rnjA – Ribonuclease J1, Bacillus subtilis

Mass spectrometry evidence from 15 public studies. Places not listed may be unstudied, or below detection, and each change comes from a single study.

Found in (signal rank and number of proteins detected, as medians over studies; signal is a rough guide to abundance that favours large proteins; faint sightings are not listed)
spores — rank 54 of 1500 (2 studies, 46 to 63)
spores and germinating cells — rank 98 of 1500 (1 study)
pellicle biofilm — rank 150 of 2500 (1 study)
cultured cells — rank 170 of 1600 (9 studies, middle half 140 to 180)

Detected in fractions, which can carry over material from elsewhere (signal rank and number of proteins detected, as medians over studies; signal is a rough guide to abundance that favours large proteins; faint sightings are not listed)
cultured cells, culture medium — rank 23 of 120 (1 study)
cultured cells, cytosol — rank 260 of 930 (2 studies, 220 to 290)